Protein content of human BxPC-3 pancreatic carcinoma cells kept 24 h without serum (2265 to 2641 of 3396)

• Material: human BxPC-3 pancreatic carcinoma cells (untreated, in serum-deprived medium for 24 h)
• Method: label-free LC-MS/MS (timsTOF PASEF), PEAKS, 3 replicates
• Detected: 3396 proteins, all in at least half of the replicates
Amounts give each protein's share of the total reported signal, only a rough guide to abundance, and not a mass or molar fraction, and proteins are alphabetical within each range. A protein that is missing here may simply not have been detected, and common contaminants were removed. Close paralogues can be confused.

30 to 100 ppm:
• AHCYL1 (S-adenosylhomocysteine hydrolase-like protein 1)
• DIAPH2 (Protein diaphanous homolog 2)
• DNAJC25 (DnaJ homolog subfamily C member 25)
• GGCT (Gamma-glutamylcyclotransferase)
• HACD2 (Very-long-chain (3R)-3-hydroxyacyl-CoA dehydratase 2)
• HLTF (Helicase-like transcription factor)
• LZIC (Protein LZIC)
• MPDU1 (Mannose-P-dolichol utilization defect 1 protein)
• MRPS25 (Small ribosomal subunit protein mS25)
• NCDN (Neurochondrin)
• NUDCD3 (NudC domain-containing protein 3)
• PDE12 (2',5'-phosphodiesterase 12)
• PLBD1 (Phospholipase B-like 1)
• PLEKHG3 (Pleckstrin homology domain-containing family G member 3)
• REXO4 (RNA exonuclease 4)
• RPP38 (Ribonuclease P protein subunit p38)
• SRSF5 (Serine/arginine-rich splicing factor 5)
• SUMO2 (Small ubiquitin-related modifier 2)
• TBC1D15 (TBC1 domain family member 15)
• TUBGCP4 (Gamma-tubulin complex component 4)
• WDR44 (WD repeat-containing protein 44)

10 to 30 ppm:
• ABHD14B (Putative protein-lysine deacylase ABHD14B)
• ACSL1 (Long-chain-fatty-acid--CoA ligase 1)
• ACY1 (Aminoacylase-1)
• ADAR (Double-stranded RNA-specific adenosine deaminase)
• ADPRS (ADP-ribosylhydrolase ARH3)
• AFAP1L2 (Actin filament-associated protein 1-like 2)
• AIDA (Axin interactor, dorsalization-associated protein)
• AIG1 (Androgen-induced gene 1 protein)
• AK3 (GTP:AMP phosphotransferase AK3, mitochondrial)
• AKAP9 (A-kinase anchor protein 9)
• AKT1S1 (Proline-rich AKT1 substrate 1)
• ALDH4A1 (Delta-1-pyrroline-5-carboxylate dehydrogenase, mitochondrial)
• ANAPC1 (Anaphase-promoting complex subunit 1)
• ANAPC7 (Anaphase-promoting complex subunit 7)
• ANKFY1 (Rabankyrin-5)
• ANXA8L1 (Annexin A8-like protein 1)
• AP1M2 (AP-1 complex subunit mu-2)
• AP2S1 (AP-2 complex subunit sigma)
• AP3M1 (AP-3 complex subunit mu-1)
• ARFGAP1 (ADP-ribosylation factor GTPase-activating protein 1)
• ARFGEF1 (Brefeldin A-inhibited guanine nucleotide-exchange protein 1)
• ARID2 (AT-rich interactive domain-containing protein 2)
• ARL2BP (ADP-ribosylation factor-like protein 2-binding protein)
• ARMC8 (Armadillo repeat-containing protein 8)
• ASF1B (Histone chaperone ASF1B)
• ATG9A (Autophagy-related protein 9A)
• ATP5PF (ATP synthase peripheral stalk subunit F6, mitochondrial)
• ATP6V0A2 (V-type proton ATPase 116 kDa subunit a 2)
• B2M (Beta-2-microglobulin)
• BABAM1 (BRISC and BRCA1-A complex member 1)
• BCAR1 (Breast cancer anti-estrogen resistance protein 1)
• BCLAF1 (Bcl-2-associated transcription factor 1)
• BID (BH3-interacting domain death agonist)
• BNIP2 (BCL2/adenovirus E1B 19 kDa protein-interacting protein 2)
• BRD2 (Bromodomain-containing protein 2)
• BTAF1 (TATA-binding protein-associated factor 172)
• BUD31 (Protein BUD31 homolog)
• BYSL (Bystin)
• C8orf82 (UPF0598 protein C8orf82)
• CARS2 (Probable cysteine--tRNA ligase, mitochondrial)
• CASP3 (Caspase-3)
• CASP6 (Caspase-6)
• CBFB (Core-binding factor subunit beta)
• CD109 (CD109 antigen)
• CDK4 (Cyclin-dependent kinase 4)
• CDK5 (Cyclin-dependent kinase 5)
• CERS6 (Ceramide synthase 6)
• CHCHD6 (MICOS complex subunit MIC25)
• CHD2 (Chromodomain-helicase-DNA-binding protein 2)
• CHM (Rab proteins geranylgeranyltransferase component A 1)
• CHMP4A (Charged multivesicular body protein 4a)
• CIRBP (Cold-inducible RNA-binding protein)
• CKAP2 (Cytoskeleton-associated protein 2)
• CKB (Creatine kinase B-type)
• CLASP2 (CLIP-associating protein 2)
• CMAS (N-acylneuraminate cytidylyltransferase)
• CMTR1 (Cap-specific mRNA (nucleoside-2'-O-)-methyltransferase 1)
• CNOT10 (CCR4-NOT transcription complex subunit 10)
• COBLL1 (Cordon-bleu protein-like 1)
• COG6 (Conserved oligomeric Golgi complex subunit 6)
• COMMD3 (COMM domain-containing protein 3)
• COQ5 (2-methoxy-6-polyprenyl-1,4-benzoquinol methylase, mitochondrial)
• COQ9 (Ubiquinone biosynthesis protein COQ9, mitochondrial)
• CPS1 (Carbamoyl-phosphate synthase [ammonia], mitochondrial)
• CRTAP (Cartilage-associated protein)
• CTSH (Pro-cathepsin H)
• CTSZ (Cathepsin Z)
• DAAM1 (Disheveled-associated activator of morphogenesis 1)
• DAPK3 (Death-associated protein kinase 3)
• DDRGK1 (DDRGK domain-containing protein 1)
• DDX24 (ATP-dependent RNA helicase DDX24)
• DDX54 (ATP-dependent RNA helicase DDX54)
• DHRS1 (Dehydrogenase/reductase SDR family member 1)
• DHX57 (Putative ATP-dependent RNA helicase DHX57)
• DIABLO (Diablo IAP-binding mitochondrial protein)
• DNAJC10 (DnaJ homolog subfamily C member 10)
• DNAJC2 (DnaJ homolog subfamily C member 2)
• DNAJC21 (DnaJ homolog subfamily C member 21)
• DOCK9 (Dedicator of cytokinesis protein 9)
• EHBP1L1 (EH domain-binding protein 1-like protein 1)
• EHMT1 (Histone-lysine N-methyltransferase EHMT1)
• EIF2AK4 (eIF-2-alpha kinase GCN2)
• EIF2B2 (Translation initiation factor eIF2B subunit beta)
• EIF2B3 (Translation initiation factor eIF2B subunit gamma)
• ELMOD2 (ELMO domain-containing protein 2)
• ELOB (Elongin-B)
• EMC7 (Endoplasmic reticulum membrane protein complex subunit 7)
• EPB41L2 (Band 4.1-like protein 2)
• ERLEC1 (Endoplasmic reticulum lectin 1)
• ESF1 (ESF1 homolog)
• ETHE1 (Persulfide dioxygenase ETHE1, mitochondrial)
• EXOC6B (Exocyst complex component 6B)
• EXOSC1 (Exosome complex component CSL4)
• EXOSC5 (Exosome complex component RRP46)
• EXOSC7 (Exosome complex component RRP42)
• EXOSC9 (Exosome complex component RRP45)
• EYA3 (Protein phosphatase EYA3)
• FAH (Fumarylacetoacetase)
• FAHD2A (Oxaloacetate tautomerase FAHD2A, mitochondrial)
• FAM91A1 (Protein FAM91A1)
• FANCD2 (Fanconi anemia group D2 protein)
• FBXO22 (F-box only protein 22)
• FDFT1 (Squalene synthase)
• FERMT2 (Fermitin family homolog 2)
• FKBP5 (Peptidyl-prolyl cis-trans isomerase FKBP5)
• FKBP9 (Peptidyl-prolyl cis-trans isomerase FKBP9)
• FLAD1 (FAD synthase)
• FNDC3B (Fibronectin type III domain-containing protein 3B)
• FPGS (Folylpolyglutamate synthase, mitochondrial)
• FST (Follistatin)
• GABPA (GA-binding protein alpha chain)
• GATAD2A (Transcriptional repressor p66-alpha)
• GDA (Guanine deaminase)
• GET4 (Golgi to ER traffic protein 4 homolog)
• GHITM (Growth hormone-inducible transmembrane protein)
• GNPAT (Dihydroxyacetone phosphate acyltransferase)
• GOLM1 (Golgi membrane protein 1)
• GOSR1 (Golgi SNAP receptor complex member 1)
• GPKOW (G-patch domain and KOW motifs-containing protein)
• GRB7 (Growth factor receptor-bound protein 7)
• GRSF1 (G-rich sequence factor 1)
• GSDME (Gasdermin-E)
• GSK3B (Glycogen synthase kinase-3 beta)
• GTF3C4 (General transcription factor 3C polypeptide 4)
• GYG1 (Glycogenin-1)
• HECTD1 (E3 ubiquitin-protein ligase HECTD1)
• IFI35 (Interferon-induced 35 kDa protein)
• IFITM3 (Interferon-induced transmembrane protein 3)
• IL1RN (Interleukin-1 receptor antagonist protein)
• IQGAP3 (Ras GTPase-activating-like protein IQGAP3)
• ISOC2 (Isochorismatase domain-containing protein 2)
• ITFG1 (T-cell immunomodulatory protein)
• ITGAV (Integrin alpha-V)
• JUNB (Transcription factor JunB)
• KCNAB2 (Voltage-gated potassium channel subunit beta-2)
• KIF11 (Kinesin-like protein KIF11)
• KIF2C (Kinesin-like protein KIF2C)
• KLHDC4 (Kelch domain-containing protein 4)
• KPNA6 (Importin subunit alpha-7)
• KRR1 (KRR1 small subunit processome component homolog)
• LAMTOR3 (Ragulator complex protein LAMTOR3)
• LAS1L (Ribosomal biogenesis protein LAS1L)
• LPP (Lipoma-preferred partner)
• LRBA (Lipopolysaccharide-responsive and beige-like anchor protein)
• LRCH4 (Leucine-rich repeat and calponin homology domain-containing protein 4)
• LRRC8C (Volume-regulated anion channel subunit LRRC8C)
• LRWD1 (Leucine-rich repeat and WD repeat-containing protein 1)
• MAPK14 (Mitogen-activated protein kinase 14)
• MAPKAPK2 (MAP kinase-activated protein kinase 2)
• MARCHF5 (E3 ubiquitin-protein ligase MARCHF5)
• MARK2 (Serine/threonine-protein kinase MARK2)
• MAU2 (MAU2 chromatid cohesion factor homolog)
• MAZ (Myc-associated zinc finger protein)
• MBD3 (Methyl-CpG-binding domain protein 3)
• MBOAT7 (Membrane-bound acylglycerophosphatidylinositol O-acyltransferase MBOAT7)
• MCCC1 (Methylcrotonoyl-CoA carboxylase subunit alpha, mitochondrial)
• MED14 (Mediator of RNA polymerase II transcription subunit 14)
• MED23 (Mediator of RNA polymerase II transcription subunit 23)
• MIX23 (Protein MIX23)
• MLLT1 (Protein ENL)
• MLST8 (Target of rapamycin complex subunit LST8)
• MON2 (Protein MON2 homolog)
• MPI (Mannose-6-phosphate isomerase)
• MRI1 (Methylthioribose-1-phosphate isomerase)
• MRPL16 (Large ribosomal subunit protein uL16m)
• MRPL19 (Large ribosomal subunit protein bL19m)
• MRPL43 (Large ribosomal subunit protein mL43)
• MRPS10 (Small ribosomal subunit protein uS10m)
• MRPS14 (Small ribosomal subunit protein uS14m)
• MSH3 (DNA mismatch repair protein Msh3)
• MTX1 (Metaxin-1)
• MTX2 (Metaxin-2)
• MYO1E (Unconventional myosin-Ie)
• MYO9B (Unconventional myosin-IXb)
• NAGK (N-acetyl-D-glucosamine kinase)
• NCAPG2 (Condensin-2 complex subunit G2)
• NDC80 (Kinetochore protein NDC80 homolog)
• NDE1 (Nuclear distribution protein nudE homolog 1)
• NDRG3 (Protein NDRG3)
• NDUFA6 (NADH dehydrogenase [ubiquinone] 1 alpha subcomplex subunit 6)
• NDUFA9 (NADH dehydrogenase [ubiquinone] 1 alpha subcomplex subunit 9, mitochondrial)
• NECTIN1 (Nectin-1)
• NEK9 (Serine/threonine-protein kinase Nek9)
• NELFB (Negative elongation factor B)
• NIFK (MKI67 FHA domain-interacting nucleolar phosphoprotein)
• NMD3 (60S ribosomal export protein NMD3)
• NMRAL1 (NmrA-like family domain-containing protein 1)
• NOC2L (Nucleolar complex protein 2 homolog)
• NOP16 (Nucleolar protein 16)
• NPC1 (NPC intracellular cholesterol transporter 1)
• NPTN (Neuroplastin)
• NQO2 (Ribosyldihydronicotinamide dehydrogenase [quinone])
• NR3C1 (Glucocorticoid receptor)
• NUBPL (Iron-sulfur cluster transfer protein NUBPL)
• NUP153 (Nuclear pore complex protein Nup153)
• NXN (Nucleoredoxin)
• OAS1 (2'-5'-oligoadenylate synthase 1)
• OAS2 (2'-5'-oligoadenylate synthase 2)
• ORC3 (Origin recognition complex subunit 3)
• OTUD4 (OTU domain-containing protein 4)
• OTUD7B (OTU domain-containing protein 7B)
• PAK2 (Serine/threonine-protein kinase PAK 2)
• PALLD (Palladin)
• PALM2AKAP2 (PALM2-AKAP2 fusion protein)
• PARP14 (Protein mono-ADP-ribosyltransferase PARP14)
• PARVA (Alpha-parvin)
• PATL1 (Protein PAT1 homolog 1)
• PBXIP1 (Pre-B-cell leukemia transcription factor-interacting protein 1)
• PCK2 (Phosphoenolpyruvate carboxykinase [GTP], mitochondrial)
• PDCL3 (Phosducin-like protein 3)
• PERP (p53 apoptosis effector related to PMP-22)
• PES1 (Pescadillo homolog)
• PEX11B (Peroxisomal membrane protein 11B)
• PHAX (Phosphorylated adapter RNA export protein)
• PHKB (Phosphorylase b kinase regulatory subunit beta)
• PIGK (GPI-anchor transamidase)
• PIK3C2A (Phosphatidylinositol 4-phosphate 3-kinase C2 domain-containing subunit alpha)
• PIN4 (Peptidyl-prolyl cis-trans isomerase NIMA-interacting 4)
• PLCH2 (1-phosphatidylinositol 4,5-bisphosphate phosphodiesterase eta-2)
• PNKP (Bifunctional polynucleotide phosphatase/kinase)
• POLD1 (DNA polymerase delta catalytic subunit)
• POLR1B (DNA-directed RNA polymerase I subunit RPA2)
• POMK (Protein O-mannose kinase)
• POP1 (Ribonucleases P/MRP protein subunit POP1)
• POP4 (Ribonuclease P protein subunit p29)
• PPAT (Amidophosphoribosyltransferase)
• PPIG (Peptidyl-prolyl cis-trans isomerase G)
• PPIH (Peptidyl-prolyl cis-trans isomerase H)
• PPIL1 (Peptidyl-prolyl cis-trans isomerase-like 1)
• PPP1R14B (Protein phosphatase 1 regulatory subunit 14B)
• PPP2R2A (Serine/threonine-protein phosphatase 2A 55 kDa regulatory subunit B alpha isoform)
• PPP4C (Serine/threonine-protein phosphatase 4 catalytic subunit)
• PPP4R2 (Serine/threonine-protein phosphatase 4 regulatory subunit 2)
• PPP5C (Serine/threonine-protein phosphatase 5)
• PQBP1 (Polyglutamine-binding protein 1)
• PRIM2 (DNA primase large subunit)
• PRMT3 (Protein arginine N-methyltransferase 3)
• PRPF31 (U4/U6 small nuclear ribonucleoprotein Prp31)
• PRPSAP1 (Phosphoribosyl pyrophosphate synthase-associated protein 1)
• PSMG3 (Proteasome assembly chaperone 3)
• PTCD3 (Small ribosomal subunit protein mS39)
• PUM2 (Pumilio homolog 2)
• PUS1 (Pseudouridylate synthase 1 homolog)
• PWP2 (Periodic tryptophan protein 2 homolog)
• RAB32 (Ras-related protein Rab-32)
• RAB38 (Ras-related protein Rab-38)
• RAB5B (Ras-related protein Rab-5B)
• RABL6 (Rab-like protein 6)
• RACGAP1 (Rac GTPase-activating protein 1)
• RB1 (Retinoblastoma-associated protein)
• RBM7 (RNA-binding protein 7)
• RCC1L (RCC1-like G exchanging factor-like protein)
• RCL1 (RNA 3'-terminal phosphate cyclase-like protein)
• RCN2 (Reticulocalbin-2)
• RDH14 (Retinol dehydrogenase 14)
• RELA (Transcription factor p65)
• RETREG3 (Reticulophagy regulator 3)
• RETSAT (All-trans-retinol 13,14-reductase)
• RGS10 (Regulator of G-protein signaling 10)
• RIOK3 (Serine/threonine-protein kinase RIO3)
• RMDN3 (Regulator of microtubule dynamics protein 3)
• RNF114 (E3 ubiquitin-protein ligase RNF114)
• RNF40 (E3 ubiquitin-protein ligase BRE1B)
• RPAP1 (RNA polymerase II-associated protein 1)
• RPL22 (Large ribosomal subunit protein eL22)
• RPL24 (Large ribosomal subunit protein eL24)
• RPS6KA3 (Ribosomal protein S6 kinase alpha-3)
• RRAGA (Ras-related GTP-binding protein A)
• RRAS (Ras-related protein R-Ras)
• RRM2 (Ribonucleoside-diphosphate reductase subunit M2)
• RRP7A (Ribosomal RNA-processing protein 7 homolog A)
• SAP130 (Histone deacetylase complex subunit SAP130)
• SARS2 (Serine--tRNA ligase, mitochondrial)
• SBF1 (Myotubularin-related protein 5)
• SCAF11 (Protein SCAF11)
• SCARB2 (Lysosome membrane protein 2)
• SCLY (Selenocysteine lyase)
• SCYL1 (N-terminal kinase-like protein)
• SCYL2 (SCY1-like protein 2)
• SDHAF2 (Succinate dehydrogenase assembly factor 2, mitochondrial)
• SEC13 (Protein SEC13 homolog)
• SEC22B (Vesicle-trafficking protein SEC22b)
• SEC24A (Protein transport protein Sec24A)
• SETD7 (Histone-lysine N-methyltransferase SETD7)
• SH2D3A (SH2 domain-containing protein 3A)
• SIRT5 (NAD-dependent protein deacylase sirtuin-5, mitochondrial)
• SLC12A2 (Solute carrier family 12 member 2)
• SLC25A12 (Electrogenic aspartate/glutamate antiporter SLC25A12, mitochondrial)
• SLC4A7 (Sodium bicarbonate cotransporter 3)
• SLC7A11 (Cystine/glutamate transporter)
• SLK (STE20-like serine/threonine-protein kinase)
• SLTM (SAFB-like transcription modulator)
• SMAD2 (Mothers against decapentaplegic homolog 2)
• SMARCAD1 (SWI/SNF-related matrix-associated actin-dependent regulator of chromatin subfamily A containing DEAD/H box 1)
• SMARCD1 (SWI/SNF-related matrix-associated actin-dependent regulator of chromatin subfamily D member 1)
• SMCHD1 (Structural maintenance of chromosomes flexible hinge domain-containing protein 1)
• SMNDC1 (Survival of motor neuron-related-splicing factor 30)
• SNF8 (Vacuolar-sorting protein SNF8)
• SNW1 (SNW domain-containing protein 1)
• SNX17 (Sorting nexin-17)
• SNX9 (Sorting nexin-9)
• SPIN1 (Spindlin-1)
• SPOUT1 (28S rRNA (uridine-N(3))-methyltransferase)
• SRC (Proto-oncogene tyrosine-protein kinase Src)
• SRSF11 (Serine/arginine-rich splicing factor 11)
• STAMBP (STAM-binding protein)
• STAT2 (Signal transducer and activator of transcription 2)
• STIM1 (Stromal interaction molecule 1)
• STX12 (Syntaxin-12)
• STX4 (Syntaxin-4)
• SUCLG2 (Succinate--CoA ligase [GDP-forming] subunit beta, mitochondrial)
• SUMF2 (Inactive C-alpha-formylglycine-generating enzyme 2)
• TAX1BP1 (Tax1-binding protein 1)
• TBC1D4 (TBC1 domain family member 4)
• TEP1 (Telomerase protein component 1)
• TES (Testin)
• TFIP11 (Tuftelin-interacting protein 11)
• THNSL1 (Threonine synthase-like 1)
• TIMMDC1 (Complex I assembly factor TIMMDC1, mitochondrial)
• TMED3 (Transmembrane emp24 domain-containing protein 3)
• TMED5 (Transmembrane emp24 domain-containing protein 5)
• TMEM109 (Voltage-gated monoatomic cation channel TMEM109)
• TMSB10 (Thymosin beta-10)
• TOM1 (Target of Myb1 membrane trafficking protein)
• TOR1AIP1 (Torsin-1A-interacting protein 1)
• TOR1B (Torsin-1B)
• TPD52 (Tumor protein D52)
• TRAF2 (TNF receptor-associated factor 2)
• TRAFD1 (TRAF-type zinc finger domain-containing protein 1)
• TRMT6 (tRNA (adenine(58)-N(1))-methyltransferase non-catalytic subunit TRM6)
• TTC1 (Tetratricopeptide repeat protein 1)
• TTI2 (TELO2-interacting protein 2)
• TUBB6 (Tubulin beta-6 chain)
• TUT7 (Terminal uridylyltransferase 7)
• TXNDC9 (Thioredoxin domain-containing protein 9)
• TYMP (Thymidine phosphorylase)
• UBA5 (Ubiquitin-like modifier-activating enzyme 5)
• UBE2Z (Ubiquitin-conjugating enzyme E2 Z)
• UBXN1 (UBX domain-containing protein 1)
• UBXN7 (UBX domain-containing protein 7)
• UQCC2 (Ubiquinol-cytochrome c reductase complex assembly factor 2)
• UTP15 (U3 small nucleolar RNA-associated protein 15 homolog)
• VANGL1 (Vang-like protein 1)
• VBP1 (Prefoldin subunit 3)
• VCPIP1 (Deubiquitinating protein VCPIP1)
• VPS29 (Vacuolar protein sorting-associated protein 29)
• VPS50 (Syndetin)
• VPS53 (Vacuolar protein sorting-associated protein 53 homolog)
• WASHC5 (WASH complex subunit 5)
• WDR33 (pre-mRNA 3' end processing protein WDR33)
• WNK1 (Serine/threonine-protein kinase WNK1)
• XAB2 (Pre-mRNA-splicing factor SYF1)
• XPNPEP1 (Xaa-Pro aminopeptidase 1)
• XPNPEP3 (Xaa-Pro aminopeptidase 3)
• ZC3H14 (Zinc finger CCCH domain-containing protein 14)
• ZNF385A (Zinc finger protein 385A)